# pilT Type IV pilus retractation ATPase PilT, Pseudomonas aeruginosa

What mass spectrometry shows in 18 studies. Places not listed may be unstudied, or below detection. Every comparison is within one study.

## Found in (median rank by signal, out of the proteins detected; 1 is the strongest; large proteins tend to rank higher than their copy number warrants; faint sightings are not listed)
cultured cells (Pseudomonas aeruginosa with Pseudomonas phage WCHPA-P1); #830 of 3400 (1 study)
cultured cells; #950 of 2800 (15 studies, middle half 810 to 1000)
cultured cells (Pseudomonas aeruginosa with Pseudomonas phage phiKZ); #1100 of 3000 (2 studies, 760 to 1400)
intracellular in epithelial cells (Pseudomonas aeruginosa with Homo sapiens); #1500 of 4200 (1 study)

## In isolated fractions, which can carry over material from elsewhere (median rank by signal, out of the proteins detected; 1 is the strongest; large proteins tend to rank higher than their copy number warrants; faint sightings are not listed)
cultured cells, membranes; #1100 of 3600 (1 study)